# VIT_17s0000g05540, Plasma membrane ATPase in Vitis vinifera [D7SIH5]

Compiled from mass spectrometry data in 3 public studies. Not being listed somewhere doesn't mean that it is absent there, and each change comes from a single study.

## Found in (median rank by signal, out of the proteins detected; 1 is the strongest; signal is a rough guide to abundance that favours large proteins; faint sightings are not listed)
young leaf — rank 310 of 2400 (1 study)
young leaf (Vitis vinifera with Grapevine red blotch virus) — rank 350 of 2400 (1 study)
berry mesocarp — rank 280 of 1400 (1 study)
leaf (Vitis vinifera with Grapevine red blotch virus) — rank 460 of 3000 (1 study)
leaf — rank 560 of 2900 (1 study)
leaf petiole (Vitis vinifera with Grapevine red blotch virus) — rank 730 of 4000 (1 study)
leaf petiole — rank 760 of 3900 (1 study)
berry skin — rank 620 of 940 (1 study)

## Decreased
berry mesocarp of Niagara Rosada grapevine; veraison vs pre-veraison: 2.7× (n=3)
berry mesocarp of Niagara Rosada grapevine; post-veraison vs pre-veraison: 2.6× (n=3)